**Homo sapiens PIK3R1 (Phosphatidylinositol 3-kinase regulatory subunit alpha) (entries 1 to 253 of 506)**

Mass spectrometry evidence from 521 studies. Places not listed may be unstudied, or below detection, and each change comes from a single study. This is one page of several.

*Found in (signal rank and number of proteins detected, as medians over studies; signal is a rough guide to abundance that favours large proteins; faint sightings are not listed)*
* NALM-6 cells [rank 530 of 8100 (1 study)]
* prostate cancer cells [rank 860 of 9600 (1 study)]
* CD4+CCR6+ T cells [rank 690 of 5000 (1 study)]
* B cells [rank 720 of 4900 (2 studies, 330 to 1100)]
* memory T cells [rank 800 of 5500 (1 study)]
* articular chondrocytes [rank 990 of 7200 (1 study)]
* naive T cells [rank 880 of 5400 (1 study)]
* RC-K8 cells [rank 1100 of 7800 (1 study)]
* TEX cells [rank 1000 of 6800 (1 study)]
* LM2 cells [rank 1200 of 7400 (1 study)]
* prefrontal cortex [rank 1400 of 8500 (1 study)]
* LNCaP AI cells [rank 1200 of 6700 (1 study)]
* pleura [rank 1200 of 5500 (1 study)]
* CD3+ T cells [rank 890 of 3100 (1 study)]
* neutrophils [rank 890 of 3100 (4 studies, 590 to 1200)]
* sputum [rank 870 of 2600 (1 study)]
* blood neutrophils [rank 1100 of 3800 (9 studies, middle half 1000 to 1500)]
* ML-2 cells [rank 1300 of 5800 (1 study)]
* ME-1 cells [rank 1300 of 5800 (1 study)]
* conventional CD4+ T cells [rank 990 of 3000 (1 study)]
* Kasumi-1 cells [rank 1300 of 5000 (2 studies, 980 to 1600)]
* RS4;11 cells [rank 1400 of 5800 (1 study)]
* regulatory T cells [rank 1100 of 3100 (1 study)]
* BT-549 cells [rank 1600 of 7000 (3 studies, 1600 to 1900)]
* platelets [rank 1200 of 3500 (5 studies, 860 to 2400)]
* ARPE-19 cells [rank 1800 of 8300 (1 study)]
* peripheral blood mononuclear cells [rank 1600 of 5900 (5 studies, 390 to 2300)]
* leukemic stem/progenitor cells [rank 1800 of 7800 (1 study)]
* blood platelets [rank 1200 of 3700 (2 studies, 1200 to 1300)]
* DAOY cells [rank 1700 of 7000 (1 study)]
* OCI-Ly1 cells [rank 1900 of 7900 (1 study)]
* CD34+ hematopoietic stem/progenitor cells [rank 1800 of 7000 (1 study)]
* endometrium [rank 1300 of 4000 (1 study)]
* CD8+ T cells [rank 1000 of 2400 (2 studies, 980 to 1100)]
* thymus [rank 1200 of 3100 (1 study)]
* left ventricle myocardium [rank 1100 of 2800 (1 study)]
* EOL-1 cells [rank 1600 of 5900 (1 study)]
* umbilical cord blood [rank 1000 of 2200 (1 study)]
* mobilized peripheral blood CD34+ cells [rank 2000 of 8300 (1 study)]
* perirhinal cortex [rank 1600 of 4900 (1 study)]
* OCI-AML5 cells [rank 1700 of 5900 (1 study)]
* induced regulatory T cells [rank 1300 of 3500 (1 study)]
* U1 cells (Homo sapiens with Human immunodeficiency virus 1) [rank 1900 of 6400 (1 study)]
* Ewing sarcoma cells [rank 2000 of 7300 (1 study)]
* CD8+ CAR-T cells [rank 1900 of 6400 (1 study)]
* CA1 region of hippocampus [rank 1700 of 5300 (1 study)]
* U937 cells [rank 1800 of 5800 (5 studies, 970 to 2500)]
* SK-MEL-28 cells [rank 2500 of 11000 (1 study)]
* OCI-AML3 cells [rank 1900 of 6000 (1 study)]
* AML blasts [rank 1800 of 5800 (2 studies, 1700 to 2000)]
* iPSC-derived macrophages [rank 1800 of 5300 (3 studies, 1100 to 2600)]
* PL-21 cells [rank 1900 of 5700 (1 study)]
* HepaRG cells [rank 1200 of 2400 (1 study)]
* peripheral blood leukemia cells [rank 1900 of 5600 (3 studies, 1600 to 2700)]
* monocytes (Homo sapiens with Zika virus) [rank 1300 of 2800 (1 study)]
* chronic lymphocytic leukemia cells [rank 1600 of 3800 (3 studies, 1300 to 2400)]
* T47D cells [rank 1900 of 5800 (2 studies, 1700 to 2200)]
* AML cells [rank 1900 of 5800 (4 studies, 1100 to 2500)]
* SD-1 cells [rank 1900 of 5700 (1 study)]
* mature monocyte-derived dendritic cells [rank 1600 of 3800 (1 study)]
* induced neurons [rank 2300 of 7600 (3 studies, 2000 to 4700)]
* placenta barrier model [rank 2200 of 7000 (1 study)]
* entorhinal cortex [rank 1800 of 4800 (1 study)]
* blood [rank 1500 of 3400 (1 study)]
* Hs 578T cells [rank 1900 of 5500 (1 study)]
* T cells [rank 1600 of 3900 (6 studies, 1200 to 1800)]
* HT-1080 cells [rank 2500 of 8900 (1 study)]
* mature monocyte-derived dendritic cells (Homo sapiens with human herpesvirus 2) [rank 1600 of 3800 (1 study)]
* monocyte-derived mature dendritic cells [rank 1600 of 3900 (1 study)]
* KG-1 cells [rank 2000 of 6000 (1 study)]
* monocytes [rank 1400 of 2900 (4 studies, 1200 to 1600)]
* low-density neutrophils [rank 1500 of 3200 (1 study)]
* SKM-1 cells [rank 2100 of 6000 (1 study)]
* skin mast cells [rank 1400 of 2900 (1 study)]
* vertebra [rank 2000 of 5700 (1 study)]
* PLB-985 cells [rank 2100 of 5900 (1 study)]
* JeKo-1 cells [rank 2000 of 5500 (1 study)]
* MM6 cells [rank 2100 of 5900 (1 study)]
* SK-MEL-239 cells [rank 1900 of 4700 (1 study)]
* THP-1 cells [rank 2000 of 5100 (15 studies, middle half 1400 to 2300)]
* pelvis [rank 2100 of 5400 (1 study)]
* iPSC-derived cortical neurons [rank 1900 of 4600 (1 study)]
* monocyte-derived mature dendritic cells (Homo sapiens with Human alphaherpesvirus 1) [rank 1700 of 3900 (1 study)]
* osteosarcoma cells [rank 2400 of 7100 (1 study)]
* skull [rank 1800 of 4200 (2 studies, 1400 to 2200)]
* monocyte-derived mature dendritic cells (Homo sapiens with Human alphaherpesvirus 2) [rank 1800 of 3900 (1 study)]
* activated CD4+ T cells [rank 1700 of 3400 (1 study)]
* urothelial cells [rank 2400 of 7500 (1 study)]
* SUM159PT cells [rank 2300 of 6400 (3 studies, 1700 to 3700)]
* K029A cells [rank 2300 of 6600 (1 study)]
* SIG-M5 cells [rank 2200 of 5800 (1 study)]
* KBM-7 cells [rank 2500 of 7500 (1 study)]
* frontal cortex [rank 1700 of 3700 (3 studies, 1500 to 3400)]
* ovarian clear cell carcinoma cells [rank 2200 of 6100 (1 study)]
* adipose tissue mast cells [rank 1600 of 3000 (1 study)]
* white matter [rank 2100 of 5200 (2 studies, 2000 to 2200)]
* MOLM-13 cells [rank 2200 of 5800 (3 studies, 1800 to 3200)]
* melanoma [rank 2500 of 7400 (2 studies, 1400 to 3600)]
* lymphoma cell lines [rank 2800 of 9100 (1 study)]
* hippocampus [rank 2000 of 4700 (2 studies, 1900 to 2100)]
* Jurkat cells [rank 2400 of 6500 (13 studies, middle half 2100 to 3300)]
* Mono-Mac-6 cells [rank 2300 of 6000 (1 study)]
* mature monocyte-derived dendritic cells (Homo sapiens with human herpesvirus 1) [rank 1800 of 3800 (1 study)]
* intestinal epithelial cell monolayers [rank 2200 of 5500 (1 study)]
* KG-1a cells [rank 2300 of 6000 (1 study)]
* urothelial cells (Homo sapiens with BK polyomavirus) [rank 2600 of 7500 (1 study)]
* OCI-AML2 cells [rank 2300 of 6100 (1 study)]
* pericytes (Homo sapiens with Human immunodeficiency virus 1 with Severe acute respiratory syndrome coronavirus 2) [rank 2400 of 6500 (1 study)]
* heart left ventricle [rank 2500 of 6800 (2 studies, 2300 to 2600)]
* JJN-3 cells [rank 2800 of 8400 (1 study)]
* CD4+ T cells [rank 2600 of 7700 (3 studies, 870 to 4800)]
* pericytes (Homo sapiens with Severe acute respiratory syndrome coronavirus 2) [rank 2400 of 6500 (1 study)]
* pericytes [rank 2400 of 6500 (1 study)]
* CD34+ bone marrow cells [rank 1900 of 4100 (1 study)]
* HMy2.C1R cells [rank 2700 of 7700 (1 study)]
* mammary epithelial and breast cancer cell lines [rank 2000 of 4300 (1 study)]
* temporal cortex [rank 2100 of 4800 (2 studies, 1600 to 2700)]
* THP-1 macrophages (Homo sapiens with Vaccinia virus) [rank 2600 of 7200 (1 study)]
* bone marrow mesenchymal stem cells [rank 2600 of 7100 (1 study)]
* iPSC-derived microglia [rank 2600 of 6700 (2 studies, 2500 to 2600)]
* THP-1 cells (Homo sapiens with Semliki Forest virus) [rank 2200 of 4900 (1 study)]
* kidney tubulointerstitium [rank 2600 of 6800 (1 study)]
* parietal cortex [rank 1900 of 3700 (1 study)]
* SEM cells [rank 2900 of 8100 (1 study)]
* A431 cells [rank 2500 of 6200 (2 studies)]
* HEK293 Flp-In cells [rank 2900 of 8400 (1 study)]
* SGBS preadipocytes [rank 1600 of 2600 (1 study)]
* SW1463 cells [rank 3000 of 8600 (1 study)]
* OCI cells [rank 1700 of 2900 (1 study)]
* LPS141 cells [rank 2600 of 6600 (1 study)]
* skin fibroblasts [rank 2600 of 6500 (2 studies, 2100 to 3100)]
* MOLT-4 cells [rank 2400 of 5600 (2 studies, 2300 to 2600)]
* giant cell tumor of bone cells [rank 2700 of 7000 (1 study)]
* skin-derived mast cells [rank 2100 of 4100 (1 study)]
* pancreatic tumor [rank 3000 of 8200 (2 studies, 2600 to 3300)]
* monocyte-derived macrophages [rank 2500 of 5700 (6 studies, 1400 to 4300)]
* cerebellum [rank 2000 of 3500 (2 studies, 1800 to 2100)]
* osteoblasts [rank 2800 of 7100 (1 study)]
* MV4-11 cells [rank 2700 of 6300 (6 studies, 1800 to 3100)]
* peripheral blood AML blasts [rank 2500 of 5500 (1 study)]
* THP-1 macrophages [rank 2500 of 5500 (5 studies, 1900 to 2800)]
* SaOS-2 cells [rank 2800 of 7000 (1 study)]
* UT-7 cells [rank 2600 of 5900 (1 study)]
* pelvis bone marrow [rank 2500 of 5500 (1 study)]
* right atrium [rank 2400 of 5200 (2 studies, 2100 to 2700)]
* THP-1 cells (Homo sapiens with Mycobacterium marinum) [rank 1900 of 3100 (1 study)]
* intermediate monocytes [rank 2200 of 4100 (1 study)]
* Purkinje cells [rank 2000 of 3400 (1 study)]
* SK-OV-3 cells [rank 2400 of 4800 (1 study)]
* colon [rank 2400 of 4800 (1 study)]
* pancreatic islets [rank 2300 of 4700 (1 study)]
* Ramos cells [rank 2800 of 6700 (2 studies, 2400 to 3200)]
* liver spheroids [rank 2700 of 5900 (1 study)]
* KM12C cells [rank 2900 of 6800 (1 study)]
* vertebra bone marrow [rank 2600 of 5400 (1 study)]
* HEL92.1.7 cells [rank 2700 of 5800 (1 study)]
* macrophages [rank 2100 of 3600 (2 studies, 2000 to 2200)]
* left atrium [rank 2600 of 5300 (1 study)]
* MM.1S cells [rank 3000 of 7100 (2 studies, 1800 to 4100)]
* microglia [rank 3000 of 7200 (1 study)]
* skeletal muscle [rank 2500 of 5100 (1 study)]
* MEL202 R625G-DEG cells [rank 3200 of 7900 (1 study)]
* Calu-3 cells (Homo sapiens with Severe acute respiratory syndrome coronavirus 2) [rank 3100 of 7400 (4 studies, 2300 to 4400)]
* NB4 cells [rank 2500 of 4900 (2 studies, 2400 to 2600)]
* CD4+ CAR-T cells [rank 2600 of 5100 (1 study)]
* SET-2 cells [rank 2800 of 5900 (1 study)]
* iPSC-derived neurons [rank 3200 of 8100 (3 studies, 2500 to 5200)]
* brain [rank 2600 of 5100 (3 studies, 1700 to 3000)]
* occipital cortex [rank 2200 of 3800 (1 study)]
* MD55A3 cells [rank 3100 of 7700 (1 study)]
* cerebral cortex [rank 2700 of 5600 (3 studies, 2100 to 3100)]
* Caco-2 cells [rank 2600 of 5200 (5 studies, 1200 to 4600)]
* Flp-In T-REx 293 cells [rank 3300 of 8300 (1 study)]
* keratinocytes [rank 2200 of 3800 (1 study)]
* trophoblast stem cells [rank 2600 of 5200 (2 studies, 1900 to 3400)]
* patient-derived tumoroids [rank 2900 of 6600 (1 study)]
* SCC13 cells [rank 2400 of 4400 (1 study)]
* circulating osteoprogenitor cells [rank 2000 of 2900 (1 study)]
* lung microvascular endothelial cells [rank 2500 of 4600 (1 study)]
* lung tumor [rank 3000 of 6600 (3 studies, 2700 to 4300)]
* HL-60 cells [rank 2700 of 5500 (4 studies, 1800 to 3700)]
* 1321N1 cells [rank 3800 of 11000 (1 study)]
* HFFF-TERT fibroblasts (Homo sapiens with Human betaherpesvirus 5) [rank 3100 of 7000 (2 studies, 2900 to 3300)]
* MUTZ-3 cells [rank 2400 of 4200 (1 study)]
* lung [rank 3200 of 7300 (4 studies, 2700 to 3800)]
* WM239A cells [rank 3100 of 7200 (1 study)]
* Panc 10.05 cells [rank 2800 of 5500 (1 study)]
* HFFF-TERT fibroblasts (Homo sapiens with human cytomegalovirus) [rank 2800 of 5800 (1 study)]
* NCI-H929 cells [rank 3400 of 8500 (1 study)]
* fibroblasts (Homo sapiens with Murine respirovirus) [rank 3200 of 7300 (1 study)]
* BT-20 cells [rank 3400 of 8100 (1 study)]
* A549 cells (Homo sapiens with Influenza A virus) [rank 3500 of 8800 (2 studies, 2300 to 4800)]
* T-ALL cells [rank 3300 of 7500 (1 study)]
* metastatic pancreatic ductal adenocarcinoma tumor [rank 3200 of 7000 (1 study)]
* HT-29 cells [rank 3500 of 8300 (4 studies, 2100 to 4500)]
* gingival fibroblasts (Homo sapiens with Human alphaherpesvirus 1) [rank 2800 of 5200 (1 study)]
* renal proximal tubular epithelial cells [rank 3300 of 7500 (1 study)]
* premotor cortex [rank 2300 of 3700 (1 study)]
* glioma stem cells [rank 3500 of 8500 (2 studies, 1800 to 5300)]
* left ventricle [rank 3000 of 6100 (2 studies, 2800 to 3300)]
* renal proximal tubular epithelial cells (Homo sapiens with BK polyomavirus) [rank 3400 of 7500 (1 study)]
* MCF7 and T47D cells [rank 3300 of 7400 (1 study)]
* fibroblasts [rank 3200 of 6800 (3 studies, 3100 to 4100)]
* breast [rank 3200 of 6600 (2 studies, 3100 to 3300)]
* VL-17A cells [rank 3100 of 6100 (1 study)]
* 1BR3-hTERT cells [rank 3400 of 7400 (1 study)]
* liver [rank 2900 of 5300 (9 studies, middle half 2700 to 3300)]
* MCF10A cells [rank 3400 of 7400 (3 studies, 2800 to 4300)]
* iPSC-derived cardioids [rank 2700 of 4600 (1 study)]
* HPAC cells [rank 3100 of 6100 (1 study)]
* enteroids [rank 3200 of 6300 (1 study)]
* SKOV3-IP1 cells [rank 3200 of 6300 (1 study)]
* peripheral blood leukocytes [rank 2500 of 4100 (1 study)]
* LS180 cells [rank 4200 of 11000 (1 study)]
* foreskin fibroblasts [rank 3400 of 7200 (1 study)]
* SK-MEL-2 cells [rank 3300 of 6600 (1 study)]
* head and neck squamous cell carcinoma tumor [rank 3900 of 9200 (1 study)]
* Ishikawa cells [rank 3400 of 6800 (1 study)]
* tumor [rank 3200 of 6200 (1 study)]
* cortical organoids [rank 3000 of 5500 (2 studies, 2800 to 3300)]
* subcutaneous adipose tissue [rank 2900 of 4800 (2 studies, 2500 to 3200)]
* acute myeloid leukemia cells [rank 2700 of 4300 (1 study)]
* KM12SM cells [rank 3400 of 6700 (1 study)]
* K562 cells [rank 3500 of 7200 (12 studies, middle half 3100 to 4100)]
* PANC-1 cells [rank 3800 of 8400 (3 studies, 3200 to 4800)]
* endothelial colony forming cells [rank 3800 of 8300 (1 study)]
* fibroblasts (Homo sapiens with human cytomegalovirus) [rank 3400 of 6600 (1 study)]
* mesenchymal stem cells [rank 3500 of 6900 (2 studies, 2400 to 4600)]
* substantia nigra [rank 3100 of 5200 (1 study)]
* cerebral organoids [rank 3500 of 6900 (2 studies, 3200 to 3900)]
* brainstem [rank 2700 of 4000 (1 study)]
* intestinal organoid monolayers (Homo sapiens with microbial community) [rank 3400 of 6300 (1 study)]
* umbilical vein endothelial cells [rank 3300 of 5900 (2 studies, 3100 to 3400)]
* liver metastasis [rank 3600 of 7000 (1 study)]
* coronary artery smooth muscle cells [rank 2700 of 4000 (1 study)]
* HFFF2 cells (Homo sapiens with Human betaherpesvirus 5) [rank 3600 of 6800 (1 study)]
* HBEC3-KT cells [rank 2900 of 4600 (1 study)]
* RKO cells [rank 3700 of 7300 (3 studies, 2800 to 4400)]
* HFF-1 cells [rank 3700 of 7200 (2 studies, 3500 to 3900)]
* MDA-MB-231 cells [rank 3700 of 7300 (8 studies, middle half 2900 to 4800)]
* synovial fibroblasts [rank 3400 of 6000 (1 study)]
* colon goblet cells [rank 3600 of 6800 (1 study)]
* urinary bladder [rank 3000 of 4600 (1 study)]
* colon organoids [rank 3800 of 7500 (1 study)]
* U251 cells [rank 3600 of 6600 (2 studies, 3000 to 4200)]
* LNCaP cells [rank 3900 of 7700 (2 studies, 3600 to 4200)]
* HLE-B3 cells [rank 3000 of 4600 (1 study)]
* myocardium [rank 3400 of 6000 (1 study)]
* low-grade serous ovarian carcinoma cell lines [rank 3300 of 5500 (1 study)]
* SNU-C5 cells (Homo sapiens with Escherichia coli) [rank 4200 of 9100 (1 study)]
* GP2d cells [rank 3500 of 6200 (1 study)]
* KM12L4a cells [rank 3300 of 5600 (1 study)]
* sperm [rank 3700 of 6800 (2 studies, 2800 to 4600)]